Title: Polr3b DNA-directed RNA polymerase III subunit RPC2 in Mus musculus [P59470]

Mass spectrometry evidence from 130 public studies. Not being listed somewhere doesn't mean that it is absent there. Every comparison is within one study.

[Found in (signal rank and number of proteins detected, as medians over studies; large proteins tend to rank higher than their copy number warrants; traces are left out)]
calvaria [no. 580 of 4600 (1 study)]
cardiomyocytes [no. 1400 of 5500 (1 study)]
pelvis [no. 1500 of 6100 (1 study)]
forearm bone [no. 1600 of 6400 (1 study)]
fetal liver HSPCs [no. 1300 of 3800 (1 study)]
femur [no. 1700 of 6200 (1 study)]
testis [no. 2200 of 8900 (2 studies, 660 to 3700)]
spermatocytes [no. 2000 of 7000 (1 study)]
N9 microglia [no. 1900 of 6300 (1 study)]
ML-1 cells [no. 2100 of 7000 (1 study)]
E0771 cells [no. 2100 of 6000 (1 study)]
B16-F10 cells [no. 2400 of 7400 (1 study)]
lymph node T cells [no. 2400 of 7000 (1 study)]
spermatogonia [no. 2200 of 5900 (2 studies, 1800 to 2700)]
NSC-34 cells [no. 2300 of 6300 (1 study)]
B cells [no. 2400 of 7000 (2 studies, 1300 to 3600)]
activated CD4+ T cells [no. 2100 of 4800 (1 study)]
embryo [no. 2400 of 5700 (1 study)]
head [no. 2500 of 5800 (1 study)]
embryonic stem cells [no. 2400 of 5300 (19 studies, middle half 2200 to 3000)]
anterior presomitic mesoderm [no. 2900 of 7500 (1 study)]
posterior presomitic mesoderm [no. 2900 of 7400 (1 study)]
activated B cells [no. 3000 of 7800 (2 studies, 2900 to 3000)]
somites [no. 3000 of 7500 (1 study)]
immortalized macrophages [no. 2400 of 4900 (1 study)]
MEF cells [no. 2600 of 5100 (1 study)]
colon epithelial cells [no. 3200 of 7700 (1 study)]
midbrain [no. 2600 of 5100 (1 study)]
cultured microglia [no. 3100 of 7000 (1 study)]
cortical GFP-negative cells [no. 2600 of 4700 (1 study)]
cortical astrocytes [no. 3100 of 6500 (1 study)]
MH22a cells [no. 3000 of 6300 (1 study)]
pluripotent stem cells [no. 3200 of 7000 (1 study)]
gastruloids [no. 2800 of 5000 (1 study)]
blood progenitor cells [no. 3600 of 8300 (1 study)]
Th17 cells [no. 3100 of 6000 (1 study)]
NIH-3T3 cells [no. 3300 of 6800 (1 study)]
MIN6 cells [no. 3700 of 8300 (1 study)]
marginal zone B cells [no. 2800 of 4900 (1 study)]
full-grown oocytes [no. 2600 of 4200 (1 study)]
splenic marginal zone B cells [no. 2800 of 4900 (1 study)]
round spermatids [no. 3400 of 7000 (1 study)]
embryo head [no. 3500 of 7400 (1 study)]
Th2 cells [no. 3500 of 7200 (2 studies, 3100 to 3800)]
naive CD4+ T cells [no. 2600 of 3800 (1 study)]
mini-oocytes [no. 3200 of 6000 (1 study)]
Neuro-2a cells [no. 3600 of 7200 (2 studies, 2600 to 4600)]
small intestine [no. 3500 of 6900 (1 study)]
colon [no. 3500 of 6800 (2 studies, 3200 to 3900)]
glomeruli [no. 4300 of 9700 (1 study)]
CD8+ T cells [no. 3600 of 6900 (9 studies, middle half 2900 to 4700)]
LLC cells [no. 3300 of 5500 (1 study)]
spleen B cells [no. 3400 of 5900 (2 studies, 3100 to 3700)]
bone marrow-derived macrophages [no. 4000 of 8000 (2 studies, 3000 to 5000)]
embryonic fibroblasts [no. 3900 of 7300 (8 studies, middle half 3500 to 4100)]
cardiac outflow tract [no. 3700 of 6200 (1 study)]
neocortex [no. 3400 of 5100 (1 study)]
kidney [no. 3900 of 6800 (3 studies, 3700 to 4400)]
muscle stem cells [no. 3900 of 6900 (1 study)]
activated splenocytes [no. 3400 of 5000 (1 study)]
B16 cells [no. 3600 of 5600 (1 study)]
cortical neurons [no. 4500 of 8600 (1 study)]
CGR8 cells [no. 3900 of 6000 (1 study)]
IMG microglial cells [no. 4400 of 7700 (2 studies, 4000 to 4800)]
microglia [no. 4300 of 7400 (3 studies, 3900 to 6100)]
CD4+ T cells [no. 4300 of 7200 (4 studies, 3500 to 5100)]
bone marrow inflammatory monocytes [no. 4200 of 6700 (1 study)]
striatum [no. 4300 of 7000 (2 studies, 2800 to 5700)]
spinal cord macrophages [no. 4700 of 8400 (1 study)]
T cells [no. 4300 of 6800 (2 studies, 3800 to 4700)]
retina [no. 4400 of 7300 (1 study)]
tenocytes [no. 4100 of 6200 (1 study)]
primary myoblasts [no. 4100 of 6000 (1 study)]
primary neurons [no. 5100 of 9200 (1 study)]
immortalized bone marrow-derived macrophages [no. 4300 of 6300 (1 study)]
liver [no. 4800 of 7900 (5 studies, 3300 to 5800)]
podocytes [no. 4700 of 7400 (1 study)]
spinal cord stem cell cultures [no. 4900 of 7700 (1 study)]
fibroblasts [no. 5100 of 7900 (1 study)]
brain [no. 5400 of 8900 (4 studies, 1700 to 6300)]
hepatoma cells [no. 5400 of 8600 (1 study)]
dorsal root ganglion [no. 5700 of 8800 (2 studies, 5300 to 6200)]
subcutaneous adipose tissue [no. 6000 of 8700 (1 study)]

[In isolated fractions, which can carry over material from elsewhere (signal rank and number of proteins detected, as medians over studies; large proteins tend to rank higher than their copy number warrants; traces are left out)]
stem cells, chromatin [no. 210 of 4600 (1 study)]
hepatic stellate cells, membranes [no. 350 of 3900 (1 study)]
brain endothelial cells, extracellular vesicles [no. 890 of 4900 (1 study)]
embryonic stem cells, chromatin [no. 1700 of 7900 (1 study)]

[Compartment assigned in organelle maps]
nucleus [liver]

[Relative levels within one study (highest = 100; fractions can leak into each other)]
cultured microglia 100, microglia 48, BV-2 cells 18

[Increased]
LPS + IL-4 stimulation vs naive [primary B cells from mouse lymph nodes, activated in culture]: 4.1× (n=3)
activated vs naive [primary B cells from mouse lymph nodes]: 2× (n=3)
anti-IgM + anti-CD40 (40 h) vs naive [B cells purified from lymph nodes of adult C57BL/6 mice]: 3.6× (n=3)
CD3/CD28 activation for 48 h vs non-stimulated, empty vector [primary CD4+ T cells from mice transduced with an empty vector]: 1.6× (n=4)
CD3/CD28 stimulation for 48 h vs not stimulated, Foxk1 knockout [CD8+ T cells from wild-type mice]: 1.6× (n=4)
osmotic stress (sucrose 450 mosm/L, 24 h) vs control medium, both mock transfected [mouse embryonic fibroblast (MEF) cells]: 1.6× (n=5)
cerulein-induced acute pancreatitis vs sham [pancreas of mice]: 1.6× (n=6)
round spermatids vs late diplotene spermatocytes [sorted male germ cells from mouse testis]: 1.6× (n=3)
Mov10l1 conditional knockout vs littermate control [testes of adult mice]: 2.2× (n=5)

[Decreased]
cycloheximide vs none, during 4.5 h anti-CD3 restimulation, Usp30 knockout [in vitro activated cytotoxic T lymphocytes from mouse, maintained in IL-2]: 1.9× (n=4)
LPS (6 h) vs untreated [immortalized mouse macrophages (wild type)]: 2.8× (n=3)
LPS (24 h) vs untreated [immortalized mouse macrophages (wild type)]: 1.9× (n=3)
LPS (6 h) vs untreated, in MARCKS knockout cells [immortalized mouse macrophages with CRISPR MARCKS knockout]: 2.9× (n=3)
LPS (24 h) vs untreated, in MARCKS knockout cells [immortalized mouse macrophages with CRISPR MARCKS knockout]: 2.3× (n=3)
postnatal day 15 vs day 10 [oocytes isolated from mouse ovaries]: 3.3× (n=6)

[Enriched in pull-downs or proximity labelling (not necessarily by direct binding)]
FLAG-Eif4a2 PTC pull-down vs empty FLAG vector [anti-FLAG pull-downs from Eif4a2-knockout mouse embryonic stem cells]: quantified only in Eif4a2 PTC (n=3)
poly(A:U) vs poly(U) [nucleic acid affinity pull-downs from lysates of mouse RAW 264.7 macrophages]: 640× (n=4)

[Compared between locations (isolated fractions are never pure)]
nucleus vs cytosol [mouse neural stem cells]: 1.5× lower (n=4)